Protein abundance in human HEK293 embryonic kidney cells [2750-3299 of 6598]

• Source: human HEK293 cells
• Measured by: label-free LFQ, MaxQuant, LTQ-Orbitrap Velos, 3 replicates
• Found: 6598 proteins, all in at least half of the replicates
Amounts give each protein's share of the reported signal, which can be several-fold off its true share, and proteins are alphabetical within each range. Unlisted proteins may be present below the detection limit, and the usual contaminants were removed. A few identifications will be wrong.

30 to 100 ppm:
symbol	protein
ABCC1	Multidrug resistance-associated protein 1
ABCC4	ATP-binding cassette sub-family C member 4
ABCF3	ATP-binding cassette sub-family F member 3
ABLIM1	Actin-binding LIM protein 1
ACAA1	3-ketoacyl-CoA thiolase, peroxisomal
ACAD11	Acyl-CoA dehydrogenase family member 11
ACAP2	Arf-GAP with coiled-coil, ANK repeat and PH domain-containing protein 2
ACOT1	Acyl-coenzyme A thioesterase 1
ACSS1	Acetyl-coenzyme A synthetase 2-like, mitochondrial
ACTR8	Actin-related protein 8
AGO1	Protein argonaute-1
AKAP1	A-kinase anchor protein 1, mitochondrial
AKAP17A	A-kinase anchor protein 17A
AKT2	RAC-beta serine/threonine-protein kinase
AKTIP	AKT-interacting protein
ALDH1L2	Mitochondrial 10-formyltetrahydrofolate dehydrogenase
ALDH5A1	Succinate-semialdehyde dehydrogenase, mitochondrial
ALG5	Dolichyl-phosphate beta-glucosyltransferase
ANKLE2	Ankyrin repeat and LEM domain-containing protein 2
ANKRD13A	Ankyrin repeat domain-containing protein 13A
ANXA3	Annexin A3
AP1S1	AP-1 complex subunit sigma-1A
AP2A2	AP-2 complex subunit alpha-2
APOBEC3C	DNA dC->dU-editing enzyme APOBEC-3C
APOOL	MICOS complex subunit MIC27
ARF5	ADP-ribosylation factor 5
ARFGAP2	ADP-ribosylation factor GTPase-activating protein 2
ARFGEF1	Brefeldin A-inhibited guanine nucleotide-exchange protein 1
ARFIP1	Arfaptin-1
ARFIP2	Arfaptin-2
ARG2	Arginase-2, mitochondrial
ARHGAP12	Rho GTPase-activating protein 12
ARHGAP35	Rho GTPase-activating protein 35
ARL3	ADP-ribosylation factor-like protein 3
ARMC8	Armadillo repeat-containing protein 8
ARMCX3	Armadillo repeat-containing X-linked protein 3
ARPC5L	Actin-related protein 2/3 complex subunit 5-like protein
ASCC2	Activating signal cointegrator 1 complex subunit 2
ASF1A	Histone chaperone ASF1A
ASF1B	Histone chaperone ASF1B
ASPH	Aspartyl/asparaginyl beta-hydroxylase
ASRGL1	Isoaspartyl peptidase/L-asparaginase
ATAD3B	ATPase family AAA domain-containing protein 3B
ATE1	Arginyl-tRNA--protein transferase 1
ATG2A	Autophagy-related protein 2 homolog A
ATG2B	Autophagy-related protein 2 homolog B
ATG7	Ubiquitin-like modifier-activating enzyme ATG7
ATG9A	Autophagy-related protein 9A
ATP11C	Phospholipid-transporting ATPase IG
ATP13A1	Endoplasmic reticulum transmembrane helix translocase
ATP6AP1	V-type proton ATPase subunit S1
ATP6V1D	V-type proton ATPase subunit D
ATR	Serine/threonine-protein kinase ATR
ATXN2	Ataxin-2
B2M	Beta-2-microglobulin
B3GLCT	Beta-1,3-glucosyltransferase
BACC1	BPTF-associated chromatin complex component 1
BARGIN	Bargin
BECN1	Beclin-1
BICD2	Protein bicaudal D homolog 2
BRAP	BRCA1-associated protein
BRAT1	Integrator complex assembly factor BRAT1
BRD2	Bromodomain-containing protein 2
BRD7	Bromodomain-containing protein 7
BROX	BRO1 domain-containing protein BROX
C12orf57	Protein C10
C17orf75	Protein Njmu-R1
C1orf50	Uncharacterized protein C1orf50
C9J8D9	
CADM1	Cell adhesion molecule 1
CARS2	Probable cysteine--tRNA ligase, mitochondrial
CASP2	Caspase-2
CAST	Calpastatin
CCDC22	Coiled-coil domain-containing protein 22
CCDC25	Coiled-coil domain-containing protein 25
CCNH	Cyclin-H
CCNK	Cyclin-K
CCNY	Cyclin-Y
CDC26	Anaphase-promoting complex subunit CDC26
CDC42BPB	Serine/threonine-protein kinase MRCK beta
CDC42EP1	Cdc42 effector protein 1
CDH2	Cadherin-2
CDK11B	Cyclin-dependent kinase 11B
CDK9	Cyclin-dependent kinase 9
CDKAL1	Threonylcarbamoyladenosine tRNA methylthiotransferase
CELF2	CUGBP Elav-like family member 2
CELSR1	Cadherin EGF LAG seven-pass G-type receptor 1
CENPV	Centromere protein V
CEP41	Centrosomal protein of 41 kDa
CEP97	Centrosomal protein of 97 kDa
CFDP1	Craniofacial development protein 1
CHAMP1	Chromosome alignment-maintaining phosphoprotein 1
CHD3	Chromodomain-helicase-DNA-binding protein 3
CHD7	Chromodomain-helicase-DNA-binding protein 7
CHM	Rab proteins geranylgeranyltransferase component A 1
CHML	Rab proteins geranylgeranyltransferase component A 2
CHP1	Calcineurin B homologous protein 1
CHTF18	Chromosome transmission fidelity protein 18 homolog
CISD2	CDGSH iron-sulfur domain-containing protein 2
CLIP1	CAP-Gly domain-containing linker protein 1
CMC2	COX assembly mitochondrial protein 2 homolog
CNBP	CCHC-type zinc finger nucleic acid binding protein
CNOT4	CCR4-NOT transcription complex subunit 4
CNOT7	CCR4-NOT transcription complex subunit 7
CNOT9	CCR4-NOT transcription complex subunit 9
CNPY3	Protein canopy homolog 3
COG5	Conserved oligomeric Golgi complex subunit 5
COMMD3	COMM domain-containing protein 3
COX15	Heme A synthase COX15
CPD	Carboxypeptidase D
CREBBP	CREB-binding protein
CRYAB	Alpha-crystallin B chain
CSNK1A1/CSNK1A1L	Casein kinase I isoform alpha
CTSA	Lysosomal protective protein
CXADR	Coxsackievirus and adenovirus receptor
CYP20A1	Cytochrome P450 20A1
CYP51A1	Lanosterol 14-alpha demethylase
DAGLB	Diacylglycerol lipase-beta
DCUN1D1	DCN1-like protein 1
DDHD1	Phospholipase DDHD1
DDX49	Probable ATP-dependent RNA helicase DDX49
DDX55	ATP-dependent RNA helicase DDX55
DHX40	Probable ATP-dependent RNA helicase DHX40
DIABLO	Diablo IAP-binding mitochondrial protein
DIS3L2	DIS3-like exonuclease 2
DMD	Dystrophin
DNPEP	Aspartyl aminopeptidase
DPM1	Dolichol-phosphate mannosyltransferase subunit 1
DRAP1	Dr1-associated corepressor
DTD1	D-aminoacyl-tRNA deacylase 1
DUSP12	Dual specificity protein phosphatase 12
DYNLL2	Dynein light chain 2, cytoplasmic
DYNLT1	Dynein light chain Tctex-type 1
DYRK1A	Dual specificity tyrosine-phosphorylation-regulated kinase 1A
EARS2	Nondiscriminating glutamyl-tRNA synthetase EARS2, mitochondrial
EDF1	Endothelial differentiation-related factor 1
EHBP1	EH domain-binding protein 1
EIF2AK4	eIF-2-alpha kinase GCN2
ELP3	Elongator complex protein 3
ELP4	Elongator complex protein 4
EML2	Echinoderm microtubule-associated protein-like 2
ENGASE	Cytosolic endo-beta-N-acetylglucosaminidase
EPHA2	Ephrin type-A receptor 2
ERI3	ERI1 exoribonuclease 3
EXD2	Exonuclease 3'-5' domain-containing protein 2
EXOC5	Exocyst complex component 5
EXOC6	Exocyst complex component 6
EXOC6B	Exocyst complex component 6B
FADS1	Acyl-CoA (8-3)-desaturase
FAM114A2	Protein FAM114A2
FAM98B	Protein FAM98B
FANCD2	Fanconi anemia group D2 protein
FASTKD5	FAST kinase domain-containing protein 5, mitochondrial
FERMT1	Fermitin family homolog 1
FHIT	Bis(5'-adenosyl)-triphosphatase
FHL2	Four and a half LIM domains protein 2
FHL3	Four and a half LIM domains protein 3
FIP1L1	Pre-mRNA 3'-end-processing factor FIP1
FIS1	Mitochondrial fission 1 protein
FMR1	Fragile X messenger ribonucleoprotein 1
FRA10AC1	Protein FRA10AC1
FTL	Ferritin light chain
FUCA2	Plasma alpha-L-fucosidase
FYN	Tyrosine-protein kinase Fyn
GALM	Galactose mutarotase
GAMT	Guanidinoacetate N-methyltransferase
GAN	Gigaxonin
GATD1	Glutamine amidotransferase-like class 1 domain-containing protein 1
GCLC	Glutamate--cysteine ligase catalytic subunit
GCLM	Glutamate--cysteine ligase regulatory subunit
GFM2	Ribosome-releasing factor 2, mitochondrial
GGA1	ADP-ribosylation factor-binding protein GGA1
GGPS1	Geranylgeranyl pyrophosphate synthase
GINS3	DNA replication complex GINS protein PSF3
GK/GK3	Glycerol kinase
GMPPA	Mannose-1-phosphate guanylyltransferase regulatory subunit alpha
GNA13	Guanine nucleotide-binding protein subunit alpha-13
GOLIM4	Golgi integral membrane protein 4
GOLPH3	Golgi phosphoprotein 3
GORASP2	Golgi reassembly-stacking protein 2
GOSR1	Golgi SNAP receptor complex member 1
GPATCH1	G patch domain-containing protein 1
GPATCH8	G patch domain-containing protein 8
GPD1L	Glycerol-3-phosphate dehydrogenase 1-like protein
GSTM1	Glutathione S-transferase Mu 1
GSTZ1	Maleylacetoacetate isomerase
GTF2E1	General transcription factor IIE subunit 1
GTF2E2	Transcription initiation factor IIE subunit beta
GUSB	Beta-glucuronidase
H1-10	Histone H1.10
HAUS7	HAUS augmin-like complex subunit 7
HAUS8	HAUS augmin-like complex subunit 8
HDAC3	Histone deacetylase 3
HDAC6	Protein deacetylase HDAC6
HDAC8	Histone deacetylase 8
HEATR3	HEAT repeat-containing protein 3
HEATR6	HEAT repeat-containing protein 6
HEBP1	Heme-binding protein 1
HECTD4	Probable E3 ubiquitin-protein ligase HECTD4
HERC4	Probable E3 ubiquitin-protein ligase HERC4
HERC5	E3 ISG15--protein ligase HERC5
HIBADH	3-hydroxyisobutyrate dehydrogenase, mitochondrial
HIF1AN	Hypoxia-inducible factor 1-alpha inhibitor
HIP1R	Huntingtin-interacting protein 1-related protein
HLA-A	HLA class I histocompatibility antigen, A alpha chain
HMG20A	High mobility group protein 20A
HMGXB4	HMG domain-containing protein 4
HOOK1	Protein Hook homolog 1
HSBP1	Heat shock factor-binding protein 1
HSD17B11	Estradiol 17-beta-dehydrogenase 11
HSP90AB4P	Putative heat shock protein HSP 90-beta 4
HSPA12A	Heat shock 70 kDa protein 12A
HSPBP1	Hsp70-binding protein 1
HTT	Huntingtin
IAH1	Isoamyl acetate-hydrolyzing esterase 1 homolog
IFRD2	Interferon-related developmental regulator 2
IFT172	Intraflagellar transport protein 172 homolog
IFT56	Intraflagellar transport protein 56
IKBIP	Inhibitor of nuclear factor kappa-B kinase-interacting protein
IMP3	U3 small nucleolar ribonucleoprotein protein IMP3
INF2	Inverted formin-2
INTS13	Integrator complex subunit 13
INTS2	Integrator complex subunit 2
INTS6	Integrator complex subunit 6
IPO13	Importin-13
IQGAP3	Ras GTPase-activating-like protein IQGAP3
ISG20L2	Interferon-stimulated 20 kDa exonuclease-like 2
IST1	IST1 homolog
ISY1	Pre-mRNA-splicing factor ISY1 homolog
ITGAV	Integrin alpha-V
ITPR2	Inositol 1,4,5-trisphosphate-gated calcium channel ITPR2
KAT6A	Histone acetyltransferase KAT6A
KAT8	Histone acetyltransferase KAT8
KATNA1	Katanin p60 ATPase-containing subunit A1
KDM2A	Lysine-specific demethylase 2A
KDM4A	Lysine-specific demethylase 4A
KDM5A	Lysine-specific demethylase 5A
KIF1A	Kinesin-like protein KIF1A
KIF22	Kinesin-like protein KIF22
KIF3A	Kinesin-like protein KIF3A
KIF4A	Chromosome-associated kinesin KIF4A
KMT2A	Histone-lysine N-methyltransferase 2A
KMT2D	Histone-lysine N-methyltransferase 2D
KNOP1	Lysine-rich nucleolar protein 1
KPNA6	Importin subunit alpha-7
LACTB2	Endoribonuclease LACTB2
LAMC1	Laminin subunit gamma-1
LAMTOR1	Ragulator complex protein LAMTOR1
LARP4	La-related protein 4
LEMD3	Inner nuclear membrane protein Man1
LLGL1	Lethal(2) giant larvae protein homolog 1
LLGL2	LLGL scribble cell polarity complex component 2
LLPH	Protein LLP homolog
LNPK	Endoplasmic reticulum junction formation protein lunapark
LPP	Lipoma-preferred partner
LRCH3	DISP complex protein LRCH3
LSM14B	Protein LSM14 homolog B
LSS	Lanosterol synthase
LUC7L	Putative RNA-binding protein Luc7-like 1
LUZP1	Leucine zipper protein 1
LYN	Tyrosine-protein kinase Lyn
LYPLA2	Acyl-protein thioesterase 2
MAK16	Protein MAK16 homolog
MALSU1	Mitochondrial assembly of ribosomal large subunit protein 1
MAN1A1	Mannosyl-oligosaccharide 1,2-alpha-mannosidase IA
MAP2K4	Dual specificity mitogen-activated protein kinase kinase 4
MAP4K4	Mitogen-activated protein kinase kinase kinase kinase 4
MAP7D3	MAP7 domain-containing protein 3
MAPKAPK3	MAP kinase-activated protein kinase 3
MARCKS	Myristoylated alanine-rich C-kinase substrate
MED1	Mediator of RNA polymerase II transcription subunit 1
MED14	Mediator of RNA polymerase II transcription subunit 14
MED24	Mediator of RNA polymerase II transcription subunit 24
MELK	Maternal embryonic leucine zipper kinase
METTL2B	tRNA N(3)-cytidine methyltransferase METTL2B
METTL3	N(6)-adenosine-methyltransferase catalytic subunit METTL3
MIER1	Mesoderm induction early response protein 1
MIOS	GATOR2 complex protein MIOS
MIPEP	Mitochondrial intermediate peptidase
MIX23	Protein MIX23
MLYCD	Malonyl-CoA decarboxylase, mitochondrial
MMTAG2	Multiple myeloma tumor-associated protein 2
MNAT1	CDK-activating kinase assembly factor MAT1
MORF4L2	Mortality factor 4-like protein 2
MPC2	Mitochondrial pyruvate carrier 2
MPDZ	Multiple PDZ domain protein
MPG	DNA-3-methyladenine glycosylase
MPHOSPH8	M-phase phosphoprotein 8
MPP1	55 kDa erythrocyte membrane protein
MPP2	MAGUK p55 subfamily member 2
MPP7	MAGUK p55 subfamily member 7
MRPL11	Large ribosomal subunit protein uL11m
MRPL16	Large ribosomal subunit protein uL16m
MRPL22	Large ribosomal subunit protein uL22m
MRPL55	Large ribosomal subunit protein mL55
MRPL9	Large ribosomal subunit protein bL9m
MRPS24	Small ribosomal subunit protein uS3m
MSRA	Mitochondrial peptide methionine sulfoxide reductase
MTA3	Metastasis-associated protein MTA3
MTMR1	Phosphatidylinositol-3-phosphate phosphatase MTMR1
MYSM1	Deubiquitinase MYSM1
NAA30	N-alpha-acetyltransferase 30
NAF1	H/ACA ribonucleoprotein complex non-core subunit NAF1
NCAPD3	Condensin-2 complex subunit D3
NCBP3	Nuclear cap-binding protein subunit 3
NCOA5	Nuclear receptor coactivator 5
NDUFA6	NADH dehydrogenase [ubiquinone] 1 alpha subcomplex subunit 6
NDUFB11	NADH dehydrogenase [ubiquinone] 1 beta subcomplex subunit 11, mitochondrial
NDUFB4	NADH dehydrogenase [ubiquinone] 1 beta subcomplex subunit 4
NDUFB6	NADH dehydrogenase [ubiquinone] 1 beta subcomplex subunit 6
NDUFS7	NADH dehydrogenase [ubiquinone] iron-sulfur protein 7, mitochondrial
NDUFV2	NADH dehydrogenase [ubiquinone] flavoprotein 2, mitochondrial
NEDD1	Protein NEDD1
NEDD4	E3 ubiquitin-protein ligase NEDD4
NELFA	Negative elongation factor A
NENF	Neudesin
NF1	Neurofibromin
NF2	Merlin
NFKB1	Nuclear factor NF-kappa-B p105 subunit
NFS1	Cysteine desulfurase
NLRX1	NLR family member X1
NME7	Nucleoside diphosphate kinase homolog 7
NOA1	Nitric oxide-associated protein 1
NOB1	RNA-binding protein NOB1
NOM1	Nucleolar MIF4G domain-containing protein 1
NOP10	H/ACA ribonucleoprotein complex subunit 3
NOP53	Ribosome biogenesis protein NOP53
NOP9	Nucleolar protein 9
NPC1	NPC intracellular cholesterol transporter 1
NRAS	GTPase NRas
NSMCE3	Non-structural maintenance of chromosomes element 3 homolog
NSUN5	28S rRNA (cytosine-C(5))-methyltransferase
NT5C3A	Cytosolic 5'-nucleotidase 3A
NT5C3B	7-methylguanosine phosphate-specific 5'-nucleotidase
NT5DC3	5'-nucleotidase domain-containing protein 3
NTPCR	Cancer-related nucleoside-triphosphatase
NUDCD3	NudC domain-containing protein 3
NUDT11	Diphosphoinositol polyphosphate phosphohydrolase 3-beta
NUDT2	Bis(5'-nucleosyl)-tetraphosphatase [asymmetrical]
NUDT9	ADP-ribose pyrophosphatase, mitochondrial
NUMB	Protein numb homolog
OCLN	Occludin
ORC3	Origin recognition complex subunit 3
OS9	Protein OS-9
OXR1	Oxidation resistance protein 1
P3H1	Prolyl 3-hydroxylase 1
PAK1	Serine/threonine-protein kinase PAK 1
PAPOLG	Poly(A) polymerase gamma
PARD3	Partitioning defective 3 homolog
PATL1	Protein PAT1 homolog 1
PAXBP1	PAX3- and PAX7-binding protein 1
PCIF1	mRNA (2'-O-methyladenosine-N(6)-)-methyltransferase
PCNT	Pericentrin
PDE12	2',5'-phosphodiesterase 12
PDE4DIP	Myomegalin
PFDN4	Prefoldin subunit 4
PGGT1B	Geranylgeranyl transferase type-1 subunit beta
PHF2	Lysine-specific demethylase PHF2
PHKA1	Phosphorylase b kinase regulatory subunit alpha, skeletal muscle isoform
PI4KA	Phosphatidylinositol 4-kinase alpha
PIP4K2A	Phosphatidylinositol 5-phosphate 4-kinase type-2 alpha
PIR	Pirin
PLA2G4A	Cytosolic phospholipase A2
PLAA	Phospholipase A-2-activating protein
PLCB3	1-phosphatidylinositol 4,5-bisphosphate phosphodiesterase beta-3
PLCG2	1-phosphatidylinositol 4,5-bisphosphate phosphodiesterase gamma-2
PLGRKT	Plasminogen receptor (KT)
POFUT2	GDP-fucose protein O-fucosyltransferase 2
POGLUT2	Protein O-glucosyltransferase 2
POLDIP2	Polymerase delta-interacting protein 2
POLR2D	DNA-directed RNA polymerase II subunit RPB4
POLR3H	DNA-directed RNA polymerase III subunit RPC8
PPFIBP1	Liprin-beta-1
PPHLN1	Periphilin-1
PPM1F	Protein phosphatase 1F
PPME1	Protein phosphatase methylesterase 1
PPP1CB	Serine/threonine-protein phosphatase PP1-beta catalytic subunit
PPP1R11	E3 ubiquitin-protein ligase PPP1R11
PPP1R9A	Neurabin-1
PPP2R5E	Serine/threonine-protein phosphatase 2A 56 kDa regulatory subunit epsilon isoform
PPP4C	Serine/threonine-protein phosphatase 4 catalytic subunit
PRIM2	DNA primase large subunit
PRKACB	cAMP-dependent protein kinase catalytic subunit beta
PRKRA	Interferon-inducible double-stranded RNA-dependent protein kinase activator A
PRPSAP1	Phosphoribosyl pyrophosphate synthase-associated protein 1
PRRC2B	Protein PRRC2B
PRXL2A	Peroxiredoxin-like 2A
PTPN2	Tyrosine-protein phosphatase non-receptor type 2
PUS1	Pseudouridylate synthase 1 homolog
PXK	PX domain-containing protein kinase-like protein
PXN	Paxillin
QSER1	Glutamine and serine-rich protein 1
RAB13	Ras-related protein Rab-13
RAB18	Ras-related protein Rab-18
RAB23	Ras-related protein Rab-23
RAB4A	Ras-related protein Rab-4A
RAB9A	Ras-related protein Rab-9A
RABEPK	Rab9 effector protein with kelch motifs
RABGEF1	Rab5 GDP/GTP exchange factor
RACGAP1	Rac GTPase-activating protein 1
RALGPS2	Ras-specific guanine nucleotide-releasing factor RalGPS2
RANBP6	Ran-binding protein 6
RANBP9	Ran-binding protein 9
RAP2B	Ras-related protein Rap-2b
RARS2	Probable arginine--tRNA ligase, mitochondrial
RBBP9	Serine hydrolase RBBP9
RBM15B	Putative RNA-binding protein 15B
RBM26	RNA-binding protein 26
RBM5	RNA-binding protein 5
RBPJ	Recombining binding protein suppressor of hairless
RDH11	Retinol dehydrogenase 11
RHOT1	Mitochondrial Rho GTPase 1
RIOK1	Serine/threonine-protein kinase RIO1
RMDN1	Regulator of microtubule dynamics protein 1
RNASET2	Ribonuclease T2
RNF113A	E3 ubiquitin-protein ligase RNF113A
RNF114	E3 ubiquitin-protein ligase RNF114
RNF181	E3 ubiquitin-protein ligase RNF181
RNF213	E3 ubiquitin-protein ligase RNF213
RPAP1	RNA polymerase II-associated protein 1
RPIA	Ribose-5-phosphate isomerase
RPL35	Large ribosomal subunit protein uL29
RPP40	Ribonuclease P protein subunit p40
RPRD2	Regulation of nuclear pre-mRNA domain-containing protein 2
RPS6KB1	Ribosomal protein S6 kinase beta-1
RRP9	U3 small nucleolar RNA-interacting protein 2
RSU1	Ras suppressor protein 1
RWDD1	RWD domain-containing protein 1
SAP30	Histone deacetylase complex subunit SAP30
SAV1	Protein salvador homolog 1
SCML2	Sex comb on midleg-like protein 2
SCPEP1	Retinoid-inducible serine carboxypeptidase
SDF2	Stromal cell-derived factor 2
SDHC	Succinate dehydrogenase cytochrome b560 subunit, mitochondrial
SEC11A	Signal peptidase complex catalytic subunit SEC11A
SEC24B	Protein transport protein Sec24B
SESN1	Sestrin-1
SETD2	Histone-lysine N-methyltransferase SETD2
SHCBP1	SHC SH2 domain-binding protein 1
SHOC2	Leucine-rich repeat protein SHOC-2
SLC25A1	Tricarboxylate transport protein, mitochondrial
SLC25A12	Electrogenic aspartate/glutamate antiporter SLC25A12, mitochondrial
SLC7A2	Cationic amino acid transporter 2
SLTM	SAFB-like transcription modulator
SLU7	Pre-mRNA-splicing factor SLU7
SMARCD1	SWI/SNF-related matrix-associated actin-dependent regulator of chromatin subfamily D member 1
SMARCD2	SWI/SNF-related matrix-associated actin-dependent regulator of chromatin subfamily D member 2
SMC5	Structural maintenance of chromosomes protein 5
SMC6	Structural maintenance of chromosomes protein 6
SMG5	Nonsense-mediated mRNA decay factor SMG5
SNX12	Sorting nexin-12
SNX27	Sorting nexin-27
SORT1	Sortilin
SOS1	Son of sevenless homolog 1
SPAG1	Sperm-associated antigen 1
SPAG5	Sperm-associated antigen 5
SPART	Spartin
SPG21	Maspardin
SPOUT1	28S rRNA (uridine-N(3))-methyltransferase
SRCAP	Helicase SRCAP
SRSF3	Serine/arginine-rich splicing factor 3
STK3	Serine/threonine-protein kinase 3
STRN4	Striatin-4
STX4	Syntaxin-4
SUGP1	SURP and G-patch domain-containing protein 1
SUN1	SUN domain-containing protein 1
SURF4	Surfeit locus protein 4
SYF2	Pre-mRNA-splicing factor SYF2
SYK	Tyrosine-protein kinase SYK
SYNJ2	Synaptojanin-2
SYNRG	Synergin gamma
TANGO6	Transport and Golgi organization protein 6 homolog
TARBP1	tRNA (guanosine(18)-2'-O)-methyltransferase TARBP1
TATDN1	Deoxyribonuclease TATDN1
TBC1D10B	TBC1 domain family member 10B
TBC1D24	TBC1 domain family member 24
TBC1D4	TBC1 domain family member 4
TBL2	Transducin beta-like protein 2
THADA	tRNA (32-2'-O)-methyltransferase regulator THADA
TIMELESS	Protein timeless homolog
TIMMDC1	Complex I assembly factor TIMMDC1, mitochondrial
TK1	Thymidine kinase, cytosolic
TM9SF2	Transmembrane 9 superfamily member 2
TMA16	Translation machinery-associated protein 16
TMED7/TICAM2	Transmembrane emp24 domain-containing protein 7
TMED8	Protein TMED8
TMEM147	BOS complex subunit TMEM147
TMEM97	Sigma intracellular receptor 2
TNIK	TRAF2 and NCK-interacting protein kinase
TOMM5	Mitochondrial import receptor subunit TOM5 homolog
TOR1A	Torsin-1A
TOR1AIP2	Torsin-1A-interacting protein 2
TP53I3	Quinone oxidoreductase PIG3
TPMT	Thiopurine S-methyltransferase
TRAPPC11	Trafficking protein particle complex subunit 11
TRAPPC13	Trafficking protein particle complex subunit 13
TRAPPC4	Trafficking protein particle complex subunit 4
TRAPPC8	Trafficking protein particle complex subunit 8
TRIAP1	TP53-regulated inhibitor of apoptosis 1
TRIM26	Tripartite motif-containing protein 26
TRMT112	Multifunctional methyltransferase subunit TRM112-like protein
TRMT2A	tRNA (uracil-5-)-methyltransferase homolog A
TRNT1	CCA tRNA nucleotidyltransferase 1, mitochondrial
TRUB1	Pseudouridylate synthase TRUB1
TSC2	Tuberin
TSC22D2	TSC22 domain family protein 2
TTC19	Tetratricopeptide repeat protein 19, mitochondrial
TTC5	Tetratricopeptide repeat protein 5
TTF2	Transcription termination factor 2
TTK	Dual specificity protein kinase TTK
TUBB	Tubulin beta chain
UBE2Q1	Ubiquitin-conjugating enzyme E2 Q1
UBE2T	Ubiquitin-conjugating enzyme E2 T
UBE2Z	Ubiquitin-conjugating enzyme E2 Z
UBFD1	Ubiquitin domain-containing protein UBFD1
UBL5	Ubiquitin-like protein 5
UBP1	Upstream-binding protein 1
UBR2	E3 ubiquitin-protein ligase UBR2
UBXN4	UBX domain-containing protein 4
UCK2	Uridine-cytidine kinase 2
ULK3	Serine/threonine-protein kinase ULK3
UNC119B	Protein unc-119 homolog B
UNG	Uracil-DNA glycosylase
UQCC2	Ubiquinol-cytochrome c reductase complex assembly factor 2
UQCRFS1/UQCRFS1P1	Cytochrome b-c1 complex subunit Rieske, mitochondrial
URI1	Unconventional prefoldin RPB5 interactor 1
USP19	Ubiquitin carboxyl-terminal hydrolase
USP28	Ubiquitin carboxyl-terminal hydrolase 28
USP4	Ubiquitin carboxyl-terminal hydrolase 4
USP8	Ubiquitin carboxyl-terminal hydrolase 8
VAMP7	Vesicle-associated membrane protein 7
VAV3	Guanine nucleotide exchange factor VAV3
VPS18	Vacuolar protein sorting-associated protein 18 homolog
VPS51	Vacuolar protein sorting-associated protein 51 homolog
VPS53	Vacuolar protein sorting-associated protein 53 homolog
WDFY1	WD repeat and FYVE domain-containing protein 1
WDR33	pre-mRNA 3' end processing protein WDR33
WDR41	WD repeat-containing protein 41
WIPI2	WD repeat domain phosphoinositide-interacting protein 2
WRNIP1	ATPase WRNIP1
XRCC4	DNA repair protein XRCC4
YEATS4	YEATS domain-containing protein 4
ZC3HAV1L	Zinc finger CCCH-type antiviral protein 1-like
ZFAND1	AN1-type zinc finger protein 1
ZFC3H1	Zinc finger C3H1 domain-containing protein
ZFPL1	Zinc finger protein-like 1
ZHX1	Zinc fingers and homeoboxes protein 1
ZNF503	Zinc finger protein 503
ZNHIT6	Box C/D snoRNA protein 1
ZYX	Zyxin